# Solanum lycopersicum LOC101248453 (ATP synthase subunit d, mitochondrial)

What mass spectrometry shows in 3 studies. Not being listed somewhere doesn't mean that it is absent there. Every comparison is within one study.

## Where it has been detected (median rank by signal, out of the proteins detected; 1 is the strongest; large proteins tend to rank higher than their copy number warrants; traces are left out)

• stamen	#140 of 2100 (1 study)
• leaf	#1100 of 2100 (1 study)

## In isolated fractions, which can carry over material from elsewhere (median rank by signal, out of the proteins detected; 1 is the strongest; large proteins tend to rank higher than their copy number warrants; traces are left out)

• phloem exudate	#420 of 1900 (1 study)